# PE 14:0_20:4

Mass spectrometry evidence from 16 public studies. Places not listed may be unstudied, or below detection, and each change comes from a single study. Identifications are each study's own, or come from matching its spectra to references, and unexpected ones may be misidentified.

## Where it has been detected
bone marrow-derived macrophages (Mus musculus); 2 studies
liver (Mus musculus); 2 studies
Abram cells (Canis lupus familiaris); 1 study
Angus cells (Canis lupus familiaris); 1 study
Bliley cells (Canis lupus familiaris); 1 study
C2 cells (Canis lupus familiaris); 1 study
CML10C2 cells (Canis lupus familiaris); 1 study
CML6M cells (Canis lupus familiaris); 1 study
CMT12 cells (Canis lupus familiaris); 1 study
CMT27 cells (Canis lupus familiaris); 1 study
CTAC cells (Canis lupus familiaris); 1 study
Cindy-HSA cells (Canis lupus familiaris); 1 study
D17 cells (Canis lupus familiaris); 1 study
DH82 cells (Canis lupus familiaris); 1 study
Den-HSA cells (Canis lupus familiaris); 1 study
HMPOS cells (Canis lupus familiaris); 1 study
Kinsey cells (Canis lupus familiaris); 1 study
Moresco cells (Canis lupus familiaris); 1 study
Nike cells (Canis lupus familiaris); 1 study
OS24 cells (Canis lupus familiaris); 1 study
OSA8 cells (Canis lupus familiaris); 1 study
PARKS cells (Canis lupus familiaris); 1 study
SB cells (Canis lupus familiaris); 1 study
STSA-1 cells (Canis lupus familiaris); 1 study
Tyler1 cells (Canis lupus familiaris); 1 study
Tyler2 cells (Canis lupus familiaris); 1 study
MCF-7 cells (Homo sapiens); 1 study
T-47D cells (Homo sapiens); 1 study
A549 cells (Homo sapiens); 1 study
MIA PaCa-2 cells (Homo sapiens); 1 study
blood (Homo sapiens); 1 study
Hep3B cells (Homo sapiens); 1 study
feces (Mus musculus); 1 study
CD8+ T cells (Mus musculus); 1 study
spleen (Myotis lucifugus); 1 study
spleen (Myotis lucifugus with Pseudogymnoascus destructans); 1 study
white adipose tissue (Myotis lucifugus); 1 study
optic tectum (Xenopus laevis); 1 study

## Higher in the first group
lauric acid-rich diet vs normal chow, both with vehicle [plasma of female mice with experimental autoimmune encephalomyelitis]: 13× (n=9)
acetylated LDL preload vs untreated [bone marrow-derived macrophages from male C57BL/6J mice]: 2× (n=4)
TLR2 ligand (48 h) vs untreated [bone marrow-derived macrophages from male C57BL/6J mice]: 2.6× (n=4)
TLR3 ligand (48 h) vs untreated [bone marrow-derived macrophages from male C57BL/6J mice]: 1.6× (n=4)
TLR7 ligand (48 h) vs untreated [bone marrow-derived macrophages from male C57BL/6J mice]: 3.4× (n=4); this study has 3 more such comparisons
TLR2 ligand (24 h) vs untreated [bone marrow-derived macrophages differentiated in culture from C57BL/6J mice]: 2× (n=4)
TLR4 ligand (24 h) vs untreated [bone marrow-derived macrophages differentiated in culture from C57BL/6J mice]: 1.5× (n=4)
TLR7 ligand (24 h) vs untreated [bone marrow-derived macrophages differentiated in culture from C57BL/6J mice]: 2.6× (n=4)
TLR9 ligand (24 h) vs untreated [bone marrow-derived macrophages differentiated in culture from C57BL/6J mice]: 2.3× (n=4); this study has 4 more such comparisons
TLR2 ligand (48 h) vs untreated, wild type [bone marrow-derived macrophages from C57BL/6J mice]: quantified only in WT TLR2 (n=4)
TLR2 ligand (48 h) vs untreated [bone marrow-derived macrophages from C57BL/6J mice]: 3× (n=4)
TLR4 ligand (48 h) vs untreated [bone marrow-derived macrophages from C57BL/6J mice]: 3.5× (n=4)
TLR7 ligand (48 h) vs untreated [bone marrow-derived macrophages from C57BL/6J mice]: 3.6× (n=4)
TLR9 ligand (48 h) vs untreated [bone marrow-derived macrophages from C57BL/6J mice]: 2.8× (n=4)
TLR4 ligand (48 h) vs untreated, in MyD88 knockout [bone marrow-derived macrophages from C57BL/6J mice]: 3.3× (n=4)
interferon-gamma vs untreated [bone marrow-derived macrophages from C57BL/6J mice, wild-type]: 1.7× (n=4)
TLR3 ligand vs untreated [bone marrow-derived macrophages from C57BL/6J mice, wild-type]: 1.6× (n=4)
TLR4 ligand vs untreated [bone marrow-derived macrophages from C57BL/6J mice, wild-type]: 3.2× (n=4)
TLR4 ligand plus interferon-gamma vs untreated [bone marrow-derived macrophages from C57BL/6J mice, wild-type]: 4.1× (n=4); this study has 3 more such comparisons
LPS plus IFNγ vs untreated [bone marrow-derived macrophages from mice]: 3.4× (n=4)
phosphoethanolamine (1 day) vs control medium [activated OT-I CD8+ T cells from mice expanded in culture]: 1.6× (n=5)
giredestrant (1 nM, 7 days) vs DMSO [human T-47D breast cancer cells]: 1.5× (n=4)
palbociclib (200 nM, 7 days) vs DMSO [human T-47D breast cancer cells]: 1.7× (n=4)
giredestrant plus palbociclib (7 days) vs DMSO [human T-47D breast cancer cells]: 2.3× (n=4)

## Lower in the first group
oleic acid (24 h) vs basal medium, in wild-type PNPLA3 cells [human Hep3B cells expressing wild-type PNPLA3]: 4.7× (n=12)
oleic acid (24 h) vs basal medium, in PNPLA3(I148M) cells [human Hep3B cells expressing PNPLA3(I148M)]: 6.6× (n=12)